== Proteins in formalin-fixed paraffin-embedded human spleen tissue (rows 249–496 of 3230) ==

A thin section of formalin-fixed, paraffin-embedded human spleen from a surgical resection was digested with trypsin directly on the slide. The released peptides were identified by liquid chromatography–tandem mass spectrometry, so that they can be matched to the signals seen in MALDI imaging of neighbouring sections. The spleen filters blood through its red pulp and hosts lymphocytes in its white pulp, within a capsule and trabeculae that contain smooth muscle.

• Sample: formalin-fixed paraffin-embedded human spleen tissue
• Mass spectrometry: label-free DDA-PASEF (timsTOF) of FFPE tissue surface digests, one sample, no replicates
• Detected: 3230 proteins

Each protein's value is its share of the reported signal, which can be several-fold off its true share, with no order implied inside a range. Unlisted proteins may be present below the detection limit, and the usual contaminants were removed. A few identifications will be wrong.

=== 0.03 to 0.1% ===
• Apoptotic chromatin condensation inducer in the nucleus (ACIN1) [Q9UKV3]
• Actin, cytoplasmic 1 (ACTB) [P60709]
• Actin, cytoplasmic 2 (ACTG1) [P63261]
• Actin-related protein 3 (ACTR3) [P61158]
• Double-stranded RNA-specific adenosine deaminase (ADAR) [P55265]
• Adenylate kinase isoenzyme 1 (AK1) [P00568]
• A-kinase anchor protein 12 (AKAP12) [Q02952]
• Aldehyde dehydrogenase 1A1 (ALDH1A1) [P00352]
• 4-trimethylaminobutyraldehyde dehydrogenase (ALDH9A1) [P49189]
• Serum amyloid P-component (APCS) [P02743]
• DNA repair nuclease/redox regulator APEX1 (APEX1) [P27695]
• Adenine phosphoribosyltransferase (APRT) [P07741]
• Rho GTPase-activating protein 17 (ARHGAP17) [Q68EM7]
• Actin-related protein 2/3 complex subunit 3 (ARPC3) [O15145]
• Bifunctional purine biosynthesis protein ATIC (ATIC) [P31939]
• V-type proton ATPase subunit B, brain isoform (ATP6V1B2) [P21281]
• Bridging integrator 2 (BIN2) [Q9UBW5]
• Flavin reductase (NADPH) (BLVRB) [P30043]
• Carbonic anhydrase 2 (CA2) [P00918]
• Calmodulin-2 (CALM2) [P0DP24]
• Macrophage-capping protein (CAPG) [P40121]
• F-actin-capping protein subunit beta (CAPZB) [P47756]
• Caspase-10 (CASP10) [Q92851]
• Caveolin-1 (CAV1) [Q03135]
• Carbonyl reductase [NADPH] 1 (CBR1) [P16152]
• T-complex protein 1 subunit beta (CCT2) [P78371]
• CD44 antigen (CD44) [P16070]
• Hsp90 co-chaperone Cdc37 (CDC37) [Q16543]
• Cell division cycle 5-like protein (CDC5L) [Q99459]
• Protein CDV3 homolog (CDV3) [Q9UKY7]
• Cytoskeleton-associated protein 4 (CKAP4) [Q07065]
• Chloride intracellular channel protein 1 (CLIC1) [O00299]
• Clathrin heavy chain 1 (CLTC) [Q00610]
• Clusterin (CLU) [P10909]
• Calponin-2 (CNN2) [Q99439]
• Collagen alpha-1(XVIII) chain (COL18A1) [P39060]
• Coronin-1A (CORO1A) [P31146]
• Coactosin-like protein (COTL1) [Q14019]
• Cysteine-rich protein 2 (CRIP2) [P52943]
• Exportin-2 (CSE1L) [P55060]
• Cathepsin D (CTSD) [P07339]
• Src substrate cortactin (CTTN) [Q14247]
• Protein DEK (DEK) [P35659]
• ATP-dependent RNA helicase DHX15 (DHX15) [O43143]
• ATP-dependent RNA helicase A (DHX9) [Q08211]
• Early endosome antigen 1 (EEA1) [Q15075]
• Elongation factor 1-delta (EEF1D) [P29692]
• Elongation factor 1-gamma (EEF1G) [P26641]
• EH domain-containing protein 1 (EHD1) [Q9H4M9]
• Neutrophil elastase (ELANE) [P08246]
• Protein 4.1 (EPB41) [P11171]
• Enhancer of rudimentary homolog (ERH) [P84090]
• Endoplasmic reticulum resident protein 29 (ERP29) [P30040]
• RNA-binding protein EWS (EWSR1) [Q01844]
• Fermitin family homolog 3 (FERMT3) [Q86UX7]
• FK506-binding protein 15 (FKBP15) [Q5T1M5]
• Peptidyl-prolyl cis-trans isomerase FKBP1A (FKBP1A) [P62942]
• Peptidyl-prolyl cis-trans isomerase FKBP3 (FKBP3) [Q00688]
• Fascin (FSCN1) [Q16658]
• RNA-binding protein FUS (FUS) [P35637]
• Rab GDP dissociation inhibitor beta (GDI2) [P50395]
• GTPase IMAP family member 4 (GIMAP4) [Q9NUV9]
• Golgi-associated plant pathogenesis-related protein 1 (GLIPR2) [Q9H4G4]
• Guanine nucleotide-binding protein G(i) subunit alpha-2 (GNAI2) [P04899]
• Glutathione reductase, mitochondrial (GSR) [P00390]
• Histone H2A.Z (H2AZ1) [P0C0S5]
• Hepatoma-derived growth factor (HDGF) [P51858]
• HLA class I histocompatibility antigen, B alpha chain (HLA-B) [P01889]
• HLA class II histocompatibility antigen, DR alpha chain (HLA-DRA) [P01903]
• Heterogeneous nuclear ribonucleoprotein A0 (HNRNPA0) [Q13151]
• Heterogeneous nuclear ribonucleoprotein D-like (HNRNPDL) [O14979]
• Heterogeneous nuclear ribonucleoprotein F (HNRNPF) [P52597]
• Heterogeneous nuclear ribonucleoprotein H3 (HNRNPH3) [P31942]
• Heterogeneous nuclear ribonucleoprotein U-like protein 1 (HNRNPUL1) [Q9BUJ2]
• Heterogeneous nuclear ribonucleoprotein U-like protein 2 (HNRNPUL2) [Q1KMD3]
• Putative heat shock protein HSP 90-beta-3 (HSP90AB3P) [Q58FF7]
• Basement membrane-specific heparan sulfate proteoglycan core protein (HSPG2) [P98160]
• Hypoxia up-regulated protein 1 (HYOU1) [Q9Y4L1]
• Intercellular adhesion molecule 1 (ICAM1) [P05362]
• Isocitrate dehydrogenase [NADP] cytoplasmic (IDH1) [O75874]
• Immunoglobulin heavy constant mu (IGHM) [P01871]
• Integrin alpha-IIb (ITGA2B) [P08514]
• Integrin beta-2 (ITGB2) [P05107]
• Integrin beta-3 (ITGB3) [P05106]
• Kinesin-1 heavy chain (KIF5B) [P33176]
• Kinectin (KTN1) [Q86UP2]
• Laminin subunit beta-2 (LAMB2) [P55268]
• L-lactate dehydrogenase A chain (LDHA) [P00338]
• L-lactate dehydrogenase B chain (LDHB) [P07195]
• LIM domain-containing protein 2 (LIMD2) [Q9BT23]
• LIM and cysteine-rich domains protein 1 (LMCD1) [Q9NZU5]
• Latent-transforming growth factor beta-binding protein 1 (LTBP1) [Q14766]
• Malate dehydrogenase, cytoplasmic (MDH1) [P40925]
• Malate dehydrogenase, mitochondrial (MDH2) [P40926]
• Macrophage migration inhibitory factor (MIF) [P14174]
• Matrix metalloproteinase-9 (MMP9) [P14780]
• Multimerin-1 (MMRN1) [Q13201]
• Multiple myeloma tumor-associated protein 2 (MMTAG2) [Q9BU76]
• Myeloid cell nuclear differentiation antigen (MNDA) [P41218]
• Metastasis-associated protein MTA2 (MTA2) [O94776]
• Protein LYRIC (MTDH) [Q86UE4]
• Major vault protein (MVP) [Q14764]
• Myosin regulatory light chain 12A (MYL12A) [P19105]
• Unconventional myosin-Ic (MYO1C) [O00159]
• Nucleosome assembly protein 1-like 4 (NAP1L4) [Q99733]
• Na(+)/H(+) exchange regulatory cofactor NHE-RF1 (NHERF1) [O14745]
• Nidogen-1 (NID1) [P14543]
• Nucleolar protein 56 (NOP56) [O00567]
• NSFL1 cofactor p47 (NSFL1C) [Q9UNZ2]
• Immunoglobulin mu heavy chain (P0DOX6)
• Proliferation-associated protein 2G4 (PA2G4) [Q9UQ80]
• Polyadenylate-binding protein 3 (PABPC3) [Q9H361]
• Serine/threonine-protein kinase PAK 2 (PAK2) [Q13177]
• Parkinson disease protein 7 (PARK7) [Q99497]
• Programmed cell death 6-interacting protein (PDCD6IP) [Q8WUM4]
• Probable phosphoglycerate mutase 4 (PGAM4) [Q8N0Y7]
• 6-phosphogluconate dehydrogenase, decarboxylating (PGD) [P52209]
• Phosphatidylinositol 5-phosphate 4-kinase type-2 alpha (PIP4K2A) [P48426]
• Pleckstrin homology domain-containing family O member 2 (PLEKHO2) [Q8TD55]
• Plastin-3 (PLS3) [P13797]
• Protein phosphatase 1 regulatory subunit 12A (PPP1R12A) [O14974]
• Nuclear inhibitor of protein phosphatase 1 (PPP1R8) [Q12972]
• Peroxiredoxin-2 (PRDX2) [P32119]
• Peroxiredoxin-6 (PRDX6) [P30041]
• Prolargin (PRELP) [P51888]
• DNA-dependent protein kinase catalytic subunit (PRKDC) [P78527]
• PC4 and SFRS1-interacting protein (PSIP1) [O75475]
• Prothymosin alpha (PTMA) [P06454]
• Rab11 family-interacting protein 5 (RAB11FIP5) [Q9BXF6]
• Ras-related protein Rab-7a (RAB7A) [P51149]
• RNA-binding protein Raly (RALY) [Q9UKM9]
• GTP-binding nuclear protein Ran (RAN) [P62826]
• RNA-binding protein 3 (RBM3) [P98179]
• Large ribosomal subunit protein uL16 (RPL10) [P27635]
• Large ribosomal subunit protein uL1 (RPL10A) [P62906]
• Large ribosomal subunit protein uL5 (RPL11) [P62913]
• Large ribosomal subunit protein uL13 (RPL13A) [P40429]
• Putative ribosomal protein uL13-like (RPL13AP3) [Q6NVV1]
• Large ribosomal subunit protein uL22 (RPL17) [P18621]
• Large ribosomal subunit protein eL18 (RPL18) [Q07020]
• Large ribosomal subunit protein eL24 (RPL24) [P83731]
• Large ribosomal subunit protein uL24 (RPL26) [P61254]
• Ribosomal protein uL24-like (RPL26L1) [Q9UNX3]
• Large ribosomal subunit protein eL28 (RPL28) [P46779]
• Large ribosomal subunit protein eL32 (RPL32) [P62910]
• Large ribosomal subunit protein eL33 (RPL35A) [P18077]
• Large ribosomal subunit protein eL36 (RPL36) [Q9Y3U8]
• Small ribosomal subunit protein eS10 (RPS10) [P46783]
• Putative ribosomal protein eS10-like (RPS10P5) [Q9NQ39]
• Small ribosomal subunit protein uS15 (RPS13) [P62277]
• Small ribosomal subunit protein uS19 (RPS15) [P62841]
• Small ribosomal subunit protein uS13 (RPS18) [P62269]
• Small ribosomal subunit protein eS21 (RPS21) [P63220]
• Small ribosomal subunit protein eS25 (RPS25) [P62851]
• Small ribosomal subunit protein eS28 (RPS28) [P62857]
• Small ribosomal subunit protein eS6 (RPS6) [P62753]
• Small ribosomal subunit protein eS7 (RPS7) [P62081]
• RNA-splicing ligase RtcB homolog (RTCB) [Q9Y3I0]
• Reticulon-4 (RTN4) [Q9NQC3]
• SAP domain-containing ribonucleoprotein (SARNP) [P82979]
• Spliceosome associated factor 3, U4/U6 recycling protein (SART3) [Q15020]
• Methanethiol oxidase (SELENBP1) [Q13228]
• Septin-11 (SEPTIN11) [Q9NVA2]
• Septin-2 (SEPTIN2) [Q15019]
• Septin-6 (SEPTIN6) [Q14141]
• Septin-7 (SEPTIN7) [Q16181]
• SERPINE1 mRNA-binding protein 1 (SERBP1) [Q8NC51]
• Leukocyte elastase inhibitor (SERPINB1) [P30740]
• Serpin H1 (SERPINH1) [P50454]
• Protein SET (SET) [Q01105]
• Splicing factor 1 (SF1) [Q15637]
• Splicing factor 3B subunit 1 (SF3B1) [O75533]
• SH3 domain-binding glutamic acid-rich-like protein 3 (SH3BGRL3) [Q9H299]
• SH3 domain-binding protein 1 (SH3BP1) [Q9Y3L3]
• SH3 domain-containing kinase-binding protein 1 (SH3KBP1) [Q96B97]
• Band 3 anion transport protein (SLC4A1) [P02730]
• SWI/SNF complex subunit SMARCC2 (SMARCC2) [Q8TAQ2]
• Structural maintenance of chromosomes protein 1A (SMC1A) [Q14683]
• Structural maintenance of chromosomes protein 3 (SMC3) [Q9UQE7]
• Synaptosomal-associated protein 23 (SNAP23) [O00161]
• Staphylococcal nuclease domain-containing protein 1 (SND1) [Q7KZF4]
• Small nuclear ribonucleoprotein Sm D2 (SNRPD2) [P62316]
• Sorting nexin-2 (SNX2) [O60749]
• Sorting nexin-5 (SNX5) [Q9Y5X3]
• Superoxide dismutase [Cu-Zn] (SOD1) [P00441]
• Sorbin and SH3 domain-containing protein 1 (SORBS1) [Q9BX66]
• Spectrin beta chain, erythrocytic (SPTB) [P11277]
• Serglycin (SRGN) [P10124]
• Signal recognition particle subunit SRP68 (SRP68) [Q9UHB9]
• Serine/arginine-rich splicing factor 3 (SRSF3) [P84103]
• Signal transducer and activator of transcription 1-alpha/beta (STAT1) [P42224]
• Serine/threonine-protein kinase 10 (STK10) [O94804]
• Stathmin (STMN1) [P16949]
• Stomatin (STOM) [P27105]
• Activated RNA polymerase II transcriptional coactivator p15 (SUB1) [P53999]
• Heterogeneous nuclear ribonucleoprotein Q (SYNCRIP) [O60506]
• Serotransferrin (TF) [P02787]
• Thyroid hormone receptor-associated protein 3 (THRAP3) [Q9Y2W1]
• Tropomodulin-3 (TMOD3) [Q9NYL9]
• Thymosin beta-10 (TMSB10) [P63313]
• Tenascin-X (TNXB) [P22105]
• Torsin-1A-interacting protein 1 (TOR1AIP1) [Q5JTV8]
• Tumor protein D54 (TPD52L2) [O43399]
• Tropomyosin alpha-3 chain (TPM3) [P06753]
• Tubulin polymerization-promoting protein family member 3 (TPPP3) [Q9BW30]
• Nucleoprotein TPR (TPR) [P12270]
• Tubulin beta-1 chain (TUBB1) [Q9H4B7]
• Thioredoxin domain-containing protein 5 (TXNDC5) [Q8NBS9]
• Valine--tRNA ligase (VARS1) [P26640]
• Synaptic vesicle membrane protein VAT-1 homolog (VAT1) [Q99536]
• Actin nucleation-promoting factor WAS (WAS) [P42768]
• 14-3-3 protein gamma (YWHAG) [P61981]
• 14-3-3 protein eta (YWHAH) [Q04917]
• 14-3-3 protein theta (YWHAQ) [P27348]
• Zinc finger CCCH domain-containing protein 11A (ZC3H11A) [O75152]

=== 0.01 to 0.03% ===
• Aldo-keto reductase family 1 member A1 (AKR1A1) [P14550]
• Fructose-bisphosphate aldolase C (ALDOC) [P09972]
• Ankyrin-1 (ANK1) [P16157]
• Annexin A11 (ANXA11) [P50995]
• Annexin A3 (ANXA3) [P12429]
• Annexin A4 (ANXA4) [P09525]
• Barrier-to-autointegration factor (BANF1) [O75531]
• Bcl-2-associated transcription factor 1 (BCLAF1) [Q9NYF8]
• Calnexin (CANX) [P27824]
• Cell cycle and apoptosis regulator protein 2 (CCAR2) [Q8N163]
• Calponin-3 (CNN3) [Q15417]
• Catenin alpha-1 (CTNNA1) [P35221]
• Catenin beta-1 (CTNNB1) [P35222]
• Eukaryotic translation initiation factor 4 gamma 1 (EIF4G1) [Q04637]
• rRNA 2'-O-methyltransferase fibrillarin (FBL) [P22087]
• Haptoglobin (HP) [P00738]
• Scaffold protein ILK (ILK) [Q13418]
• Lumican (LUM) [P51884]
• Protein-L-isoaspartate(D-aspartate) O-methyltransferase (PCMT1) [P22061]
• Polymerase delta-interacting protein 3 (POLDIP3) [Q9BY77]
• Peroxiredoxin-5, mitochondrial (PRDX5) [P30044]
• Proteasome subunit beta type-1 (PSMB1) [P20618]
• Proteasome subunit beta type-8 (PSMB8) [P28062]
• Small ribosomal subunit protein uS17 (RPS11) [P62280]
• Small ribosomal subunit protein uS7 (RPS5) [P46782]
• Small ribosomal subunit protein uS4 (RPS9) [P46781]
• Small ribosomal subunit protein uS2B (RPSA2) [A0A8I5KQE6]
• Vinexin (SORBS3) [O60504]
• Lupus La protein (SSB) [P05455]
• Treacle protein (TCOF1) [Q13428]
• Voltage-gated monoatomic cation channel TMEM109 (TMEM109) [Q9BVC6]
• 182 kDa tankyrase-1-binding protein (TNKS1BP1) [Q9C0C2]
• Y-box-binding protein 1 (YBX1) [P67809]